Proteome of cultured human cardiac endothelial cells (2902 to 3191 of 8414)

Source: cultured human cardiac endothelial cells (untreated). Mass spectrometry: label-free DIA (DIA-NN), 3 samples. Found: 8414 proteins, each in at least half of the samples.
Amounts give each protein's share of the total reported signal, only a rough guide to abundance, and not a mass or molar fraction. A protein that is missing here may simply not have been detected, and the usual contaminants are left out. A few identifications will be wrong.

RAB28 (Ras-related protein Rab-28): 33 ppm; SLC44A1 (Choline transporter-like protein 1): 33 ppm; MRPL16 (Large ribosomal subunit protein uL16m): 33 ppm; TPMT (Thiopurine S-methyltransferase): 33 ppm; SNAPIN (SNARE-associated protein Snapin): 33 ppm; CDC73 (Parafibromin): 33 ppm; P2RX4 (P2X purinoceptor 4): 33 ppm; SMARCA5 (SWI/SNF-related matrix-associated actin-dependent regulator of chromatin subfamily A member 5): 33 ppm; EMC3 (ER membrane protein complex subunit 3): 33 ppm; MPRIP (Myosin phosphatase Rho-interacting protein): 33 ppm; TUT4 (Terminal uridylyltransferase 4): 33 ppm; TGFBR2 (TGF-beta receptor type-2): 33 ppm; CNOT2 (CCR4-NOT transcription complex subunit 2): 33 ppm; CXADR (Coxsackievirus and adenovirus receptor): 33 ppm; STX8 (Syntaxin-8): 33 ppm; PRRC2B (Protein PRRC2B): 33 ppm; XPO7 (Exportin-7): 33 ppm; SRGAP2 (SLIT-ROBO Rho GTPase-activating protein 2): 33 ppm; MRE11 (Double-strand break repair protein MRE11): 32 ppm; CRIM1 (Cysteine-rich motor neuron 1 protein): 32 ppm; PARVB (Beta-parvin): 32 ppm; EBNA1BP2 (Probable rRNA-processing protein EBP2): 32 ppm; ZNF598 (E3 ubiquitin-protein ligase ZNF598): 32 ppm; FILIP1 (Filamin-A-interacting protein 1): 32 ppm; BCR (Breakpoint cluster region protein): 32 ppm; TGFB2 (Transforming growth factor beta-2 proprotein): 32 ppm; PLD1 (Phospholipase D1): 32 ppm; PTPRM (Receptor-type tyrosine-protein phosphatase mu): 32 ppm; GBP2 (Guanylate-binding protein 2): 32 ppm; PSIP1 (PC4 and SFRS1-interacting protein): 32 ppm.
CTBP2 (C-terminal-binding protein 2): 32 ppm; VPS16 (Vacuolar protein sorting-associated protein 16 homolog): 32 ppm; WASHC4 (WASH complex subunit 4): 32 ppm; IGF2BP1 (Insulin-like growth factor 2 mRNA-binding protein 1): 32 ppm; NOP16 (Nucleolar protein 16): 32 ppm; GSTM2 (Glutathione S-transferase Mu 2): 32 ppm; HTRA3 (Serine protease HTRA3): 32 ppm; DTD1 (D-aminoacyl-tRNA deacylase 1): 32 ppm; LRRFIP1 (Leucine-rich repeat flightless-interacting protein 1): 32 ppm; FTL (Ferritin light chain): 32 ppm; DNAJC11 (DnaJ homolog subfamily C member 11): 32 ppm; GLIPR2 (Golgi-associated plant pathogenesis-related protein 1): 32 ppm; AGFG1 (Arf-GAP domain and FG repeat-containing protein 1): 32 ppm; ITM2B (Integral membrane protein 2B): 32 ppm; BLOC1S2 (Biogenesis of lysosome-related organelles complex 1 subunit 2): 32 ppm; NUP153 (Nuclear pore complex protein Nup153): 32 ppm; ARSB (Arylsulfatase B): 32 ppm; PIEZO1 (Piezo-type mechanosensitive ion channel component 1): 32 ppm; RHOT1 (Mitochondrial Rho GTPase 1): 32 ppm; TRIP12 (E3 ubiquitin-protein ligase TRIP12): 32 ppm; IDI1 (Isopentenyl-diphosphate Delta-isomerase 1): 32 ppm; PLSCR3 (Phospholipid scramblase 3): 32 ppm; COL12A1 (Collagen alpha-1(XII) chain): 32 ppm; MAOB (Amine oxidase [flavin-containing] B): 32 ppm; PPP1R12C (Protein phosphatase 1 regulatory subunit 12C): 32 ppm; CDK5 (Cyclin-dependent kinase 5): 32 ppm; EXOSC1 (Exosome complex component CSL4): 32 ppm; PYCR2 (Pyrroline-5-carboxylate reductase 2): 32 ppm; SIDT2 (SID1 transmembrane family member 2): 32 ppm; RAE1 (mRNA export factor RAE1): 32 ppm.
ARR3 (Arrestin-C): 32 ppm; MYCBP2 (E3 ubiquitin-protein ligase MYCBP2): 32 ppm; HIKESHI (Protein Hikeshi): 32 ppm; MRI1 (Methylthioribose-1-phosphate isomerase): 32 ppm; BCAS2 (Pre-mRNA-splicing factor SPF27): 32 ppm; ARMC10 (Armadillo repeat-containing protein 10): 32 ppm; SMTN (Smoothelin): 32 ppm; NME3 (Nucleoside diphosphate kinase 3): 32 ppm; NUP58 (Nucleoporin p58/p45): 32 ppm; TEK (Angiopoietin-1 receptor): 32 ppm; PYM1 (Partner of Y14 and mago): 32 ppm; CHLSN (Protein cholesin): 32 ppm; ADAM17 (Disintegrin and metalloproteinase domain-containing protein 17): 32 ppm; ACACA (Acetyl-CoA carboxylase 1): 32 ppm; BAG5 (BAG family molecular chaperone regulator 5): 32 ppm; TRAPPC4 (Trafficking protein particle complex subunit 4): 32 ppm; MAPRE3 (Microtubule-associated protein RP/EB family member 3): 32 ppm; COMMD8 (COMM domain-containing protein 8): 32 ppm; GALNT7 (N-acetylgalactosaminyltransferase 7): 32 ppm; MFN2 (Mitofusin-2): 32 ppm; DHX30 (ATP-dependent RNA helicase DHX30): 32 ppm; TIMM44 (Mitochondrial import inner membrane translocase subunit TIM44): 32 ppm; NOP10 (H/ACA ribonucleoprotein complex subunit 3): 31 ppm; BST1 (ADP-ribosyl cyclase/cyclic ADP-ribose hydrolase 2): 31 ppm; MCM5 (DNA replication licensing factor MCM5): 31 ppm; ARFGEF1 (Brefeldin A-inhibited guanine nucleotide-exchange protein 1): 31 ppm; SEPTIN6 (Septin-6): 31 ppm; NSA2 (Ribosome biogenesis protein NSA2 homolog): 31 ppm; SNX5 (Sorting nexin-5): 31 ppm; GGCX (Vitamin K-dependent gamma-carboxylase): 31 ppm.
FYCO1 (FYVE and coiled-coil domain-containing protein 1): 31 ppm; FHIP2A (FHF complex subunit HOOK interacting protein 2A): 31 ppm; BAG2 (BAG family molecular chaperone regulator 2): 31 ppm; APOOL (MICOS complex subunit MIC27): 31 ppm; DLG1 (Disks large homolog 1): 31 ppm; DBT (Lipoamide acyltransferase component of branched-chain alpha-keto acid dehydrogenase complex, mitochondrial): 31 ppm; NOB1 (RNA-binding protein NOB1): 31 ppm; SMAP1 (Stromal membrane-associated protein 1): 31 ppm; EIF4G3 (Eukaryotic translation initiation factor 4 gamma 3): 31 ppm; CBLB (E3 ubiquitin-protein ligase CBL-B): 31 ppm; CALHM5 (Calcium homeostasis modulator protein 5): 31 ppm; TRADD (Tumor necrosis factor receptor type 1-associated DEATH domain protein): 31 ppm; HEG1 (Protein HEG homolog 1): 31 ppm; PLPP3 (Phospholipid phosphatase 3): 31 ppm; FLAD1 (FAD synthase): 31 ppm; PTPRE (Receptor-type tyrosine-protein phosphatase epsilon): 31 ppm; BCL2L1 (Bcl-2-like protein 1): 31 ppm; UBE2G1 (Ubiquitin-conjugating enzyme E2 G1): 31 ppm; AGPAT5 (1-acyl-sn-glycerol-3-phosphate acyltransferase epsilon): 31 ppm; SELP (P-selectin): 31 ppm; TSNAX (Translin-associated protein X): 31 ppm; WDR82 (WD repeat-containing protein 82): 31 ppm; NXF1 (Nuclear RNA export factor 1): 31 ppm; CNPY3 (Protein canopy homolog 3): 31 ppm; TOR1A (Torsin-1A): 31 ppm; TSPAN14 (Tetraspanin-14): 31 ppm; CCZ1B/CCZ1 (Vacuolar fusion protein CCZ1 homolog B): 31 ppm; MCU (Calcium uniporter protein, mitochondrial): 31 ppm; HSPB8 (Heat shock protein beta-8): 31 ppm; TAMM41 (Phosphatidate cytidylyltransferase, mitochondrial): 31 ppm.
MARVELD1 (MARVEL domain-containing protein 1): 31 ppm; RAB34 (Ras-related protein Rab-34): 31 ppm; PKN2 (Serine/threonine-protein kinase N2): 31 ppm; CHTOP (Chromatin target of PRMT1 protein): 31 ppm; APOO (MICOS complex subunit MIC26): 31 ppm; SCO1 (Protein SCO1 homolog, mitochondrial): 31 ppm; MTMR2 (Phosphatidylinositol-3,5-bisphosphate 3-phosphatase MTMR2): 31 ppm; TAP1 (Antigen peptide transporter 1): 31 ppm; MPZL1 (Myelin protein zero-like protein 1): 31 ppm; PTCD3 (Small ribosomal subunit protein mS39): 31 ppm; MRPL40 (Large ribosomal subunit protein mL40): 31 ppm; RBM22 (Pre-mRNA-splicing factor RBM22): 31 ppm; ERGIC3 (Endoplasmic reticulum-Golgi intermediate compartment protein 3): 31 ppm; CMC1 (COX assembly mitochondrial protein homolog): 31 ppm; NOL7 (U3 small nucleolar RNA-associated protein NOL7): 31 ppm; MARCHF5 (E3 ubiquitin-protein ligase MARCHF5): 31 ppm; MCM3 (DNA replication licensing factor MCM3): 30 ppm; C4A (Complement C4-A): 30 ppm; STRIP1 (Striatin-interacting protein 1): 30 ppm; MGAT1 (Alpha-1,3-mannosyl-glycoprotein 2-beta-N-acetylglucosaminyltransferase): 30 ppm; LRRC8C (Volume-regulated anion channel subunit LRRC8C): 30 ppm; ATXN2 (Ataxin-2): 30 ppm; ANO6 (Anoctamin-6): 30 ppm; TBL2 (Transducin beta-like protein 2): 30 ppm; RAB11FIP5 (Rab11 family-interacting protein 5): 30 ppm; STAG1 (Cohesin subunit SA-1): 30 ppm; GLA (Alpha-galactosidase A): 30 ppm; OGA (Protein O-GlcNAcase): 30 ppm; NEK7 (Serine/threonine-protein kinase Nek7): 30 ppm; SRPK1 (SRSF protein kinase 1): 30 ppm.
STX3 (Syntaxin-3): 30 ppm; CLCC1 (Chloride channel CLIC-like protein 1): 30 ppm; RPP25 (Ribonuclease P protein subunit p25): 30 ppm; METTL26 (Methyltransferase-like 26): 30 ppm; HSDL1 (Inactive hydroxysteroid dehydrogenase-like protein 1): 30 ppm; FXR2 (RNA-binding protein FXR2): 30 ppm; EDNRB (Endothelin receptor type B): 30 ppm; VCAN (Versican core protein): 30 ppm; YME1L1 (ATP-dependent zinc metalloprotease YME1L1): 30 ppm; SULT1A3/SULT1A4 (Sulfotransferase 1A3): 30 ppm; POLDIP3 (Polymerase delta-interacting protein 3): 30 ppm; CTTNBP2NL (CTTNBP2 N-terminal-like protein): 30 ppm; RMDN1 (Regulator of microtubule dynamics protein 1): 30 ppm; VPS51 (Vacuolar protein sorting-associated protein 51 homolog): 30 ppm; DDX39A (ATP-dependent RNA helicase DDX39A): 30 ppm; TGFB1 (Transforming growth factor beta-1 proprotein): 30 ppm; CDK9 (Cyclin-dependent kinase 9): 30 ppm; SCAF11 (Protein SCAF11): 30 ppm; PAPOLA (Poly(A) polymerase alpha): 30 ppm; ARFIP1 (Arfaptin-1): 30 ppm; SRGN (Serglycin): 30 ppm; MYO9B (Unconventional myosin-IXb): 30 ppm; NOL9 (Polynucleotide 5'-hydroxyl-kinase NOL9): 30 ppm; GRB10 (Growth factor receptor-bound protein 10): 30 ppm; NVL (Nuclear valosin-containing protein-like): 30 ppm; SCRIB (Protein scribble homolog): 30 ppm; HCCS (Holocytochrome c-type synthase): 30 ppm; MRPS23 (Small ribosomal subunit protein mS23): 30 ppm; PRKRA (Interferon-inducible double-stranded RNA-dependent protein kinase activator A): 30 ppm; FNDC3A (Fibronectin type-III domain-containing protein 3A): 30 ppm.
MICAL1 ([F-actin]-monooxygenase MICAL1): 30 ppm; UTP15 (U3 small nucleolar RNA-associated protein 15 homolog): 30 ppm; NFKBIB (NF-kappa-B inhibitor beta): 30 ppm; PPCS (Phosphopantothenate--cysteine ligase): 30 ppm; MSRB3 (Methionine-R-sulfoxide reductase B3): 30 ppm; IDH3G (Isocitrate dehydrogenase [NAD] subunit gamma, mitochondrial): 30 ppm; MRPS15 (Small ribosomal subunit protein uS15m): 30 ppm; CDC123 (Translation initiation factor eIF2 assembly protein): 30 ppm; PTPRF (Receptor-type tyrosine-protein phosphatase F): 30 ppm; AHCYL1 (S-adenosylhomocysteine hydrolase-like protein 1): 30 ppm; GRSF1 (G-rich sequence factor 1): 30 ppm; BRCC3 (Lys-63-specific deubiquitinase BRCC36): 30 ppm; ZPR1 (Zinc finger protein ZPR1): 30 ppm; IGFBP2 (Insulin-like growth factor-binding protein 2): 30 ppm; MOV10 (Helicase MOV-10): 30 ppm; TEX264 (Testis-expressed protein 264): 30 ppm; COMMD3 (COMM domain-containing protein 3): 30 ppm; HDHD5 (Haloacid dehalogenase-like hydrolase domain-containing 5): 30 ppm; PUM1 (Pumilio homolog 1): 30 ppm; ROCK1 (Rho-associated protein kinase 1): 30 ppm; TM7SF3 (Transmembrane 7 superfamily member 3): 30 ppm; DOCK7 (Dedicator of cytokinesis protein 7): 30 ppm; SH3KBP1 (SH3 domain-containing kinase-binding protein 1): 30 ppm; IDH3B (Isocitrate dehydrogenase [NAD] subunit beta, mitochondrial): 29 ppm; PRKAA2/PRKAA1 (5'-AMP-activated protein kinase catalytic subunit alpha-2): 29 ppm; KHDRBS3 (KH domain-containing, RNA-binding, signal transduction-associated protein 3): 29 ppm; RABEP1 (Rab GTPase-binding effector protein 1): 29 ppm; TNFRSF10B (Tumor necrosis factor receptor superfamily member 10B): 29 ppm; CCDC25 (Coiled-coil domain-containing protein 25): 29 ppm; MRPS33 (Small ribosomal subunit protein mS33): 29 ppm.
PRRC2C (Protein PRRC2C): 29 ppm; TMBIM1 (Protein lifeguard 3): 29 ppm; MRPS18B (Small ribosomal subunit protein mS40): 29 ppm; TM9SF1 (Transmembrane 9 superfamily member 1): 29 ppm; POLR1D (DNA-directed RNA polymerases I and III subunit RPAC2): 29 ppm; CBR3 (Carbonyl reductase [NADPH] 3): 29 ppm; TRIP4 (Activating signal cointegrator 1): 29 ppm; ASAP2 (Arf-GAP with SH3 domain, ANK repeat and PH domain-containing protein 2): 29 ppm; IMP4 (U3 small nucleolar ribonucleoprotein protein IMP4): 29 ppm; CPTP (Ceramide-1-phosphate transfer protein): 29 ppm; SELENOS (Selenoprotein S): 29 ppm; HYPK (Huntingtin-interacting protein K): 29 ppm; WDR44 (WD repeat-containing protein 44): 29 ppm; ACADSB (Short/branched chain specific acyl-CoA dehydrogenase, mitochondrial): 29 ppm; SLC35A4 (SLC35A4 upstream open reading frame protein): 29 ppm; MPI (Mannose-6-phosphate isomerase): 29 ppm; NT5C2 (Cytosolic purine 5'-nucleotidase): 29 ppm; CTPS2 (CTP synthase 2): 29 ppm; PLEKHG1 (Pleckstrin homology domain-containing family G member 1): 29 ppm; EXOC6 (Exocyst complex component 6): 29 ppm; SNX18 (Sorting nexin-18): 29 ppm; ZFYVE1 (Zinc finger FYVE domain-containing protein 1): 29 ppm; RBM10 (RNA-binding protein 10): 29 ppm; COMMD2 (COMM domain-containing protein 2): 29 ppm; BYSL (Bystin): 29 ppm; TBL3 (Transducin beta-like protein 3): 29 ppm; SPG11 (Spatacsin): 29 ppm; PHF2 (Lysine-specific demethylase PHF2): 29 ppm; SLC30A1 (Proton-coupled zinc antiporter SLC30A1): 29 ppm; CLPTM1L (Lipid scramblase CLPTM1L): 29 ppm.
MEAK7 (MTOR-associated protein MEAK7): 29 ppm; FAH (Fumarylacetoacetase): 29 ppm; CYFIP2 (Cytoplasmic FMR1-interacting protein 2): 29 ppm; RNF31 (E3 ubiquitin-protein ligase RNF31): 29 ppm; TNFSF4 (Tumor necrosis factor ligand superfamily member 4): 29 ppm; PEAR1 (Platelet endothelial aggregation receptor 1): 29 ppm; TEX10 (Testis-expressed protein 10): 29 ppm; RIPOR1 (Rho family-interacting cell polarization regulator 1): 29 ppm; HARS2 (Histidine--tRNA ligase, mitochondrial): 29 ppm; SLC25A12 (Electrogenic aspartate/glutamate antiporter SLC25A12, mitochondrial): 29 ppm; ABLIM3 (Actin-binding LIM protein 3): 29 ppm; NEDD4L (E3 ubiquitin-protein ligase NEDD4-like): 29 ppm; CHERP (Calcium homeostasis endoplasmic reticulum protein): 29 ppm; CLPX (ATP-dependent clpX-like chaperone, mitochondrial): 29 ppm; RAB4A (Ras-related protein Rab-4A): 29 ppm; CSTF2T (Cleavage stimulation factor subunit 2 tau variant): 29 ppm; SRC (Proto-oncogene tyrosine-protein kinase Src): 29 ppm; MRPS17 (Small ribosomal subunit protein uS17m): 29 ppm; BACC1 (BPTF-associated chromatin complex component 1): 29 ppm; NUDCD3 (NudC domain-containing protein 3): 29 ppm; PSME3IP1 (PSME3-interacting protein): 29 ppm; FKBP11 (Peptidyl-prolyl cis-trans isomerase FKBP11): 29 ppm; ABHD16A (Phosphatidylserine lipase ABHD16A): 29 ppm; NOMO2 (BOS complex subunit NOMO2): 29 ppm; MRPL54 (Large ribosomal subunit protein mL54): 29 ppm; WDR37 (WD repeat-containing protein 37): 29 ppm; WLS (Protein wntless homolog): 29 ppm; PWP2 (Periodic tryptophan protein 2 homolog): 29 ppm; ECHDC1 (Ethylmalonyl-CoA decarboxylase): 29 ppm; FAM120B (Constitutive coactivator of peroxisome proliferator-activated receptor gamma): 29 ppm.
NOL4L (Nucleolar protein 4-like): 29 ppm; SNX4 (Sorting nexin-4): 29 ppm; DNAJB6 (DnaJ homolog subfamily B member 6): 29 ppm; TTYH3 (Protein tweety homolog 3): 28 ppm; IGF2 (Insulin-like growth factor 2): 28 ppm; NRBP2 (Nuclear receptor-binding protein 2): 28 ppm; CHRAC1 (Chromatin accessibility complex protein 1): 28 ppm; POLDIP2 (Polymerase delta-interacting protein 2): 28 ppm; EMC2 (ER membrane protein complex subunit 2): 28 ppm; SIGMAR1 (Sigma non-opioid intracellular receptor 1): 28 ppm; PDP1 ([Pyruvate dehydrogenase [acetyl-transferring]]-phosphatase 1, mitochondrial): 28 ppm; MPP1 (55 kDa erythrocyte membrane protein): 28 ppm; IFIT5 (Interferon-induced protein with tetratricopeptide repeats 5): 28 ppm; NHERF2 (Na(+)/H(+) exchange regulatory cofactor NHE-RF2): 28 ppm; MAN2C1 (Alpha-mannosidase 2C1): 28 ppm; AFAP1 (Actin filament-associated protein 1): 28 ppm; DNAJC19 (Mitochondrial import inner membrane translocase subunit TIM14): 28 ppm; RNF20 (E3 ubiquitin-protein ligase BRE1A): 28 ppm; THOC2 (THO complex subunit 2): 28 ppm; TMEM97 (Sigma intracellular receptor 2): 28 ppm.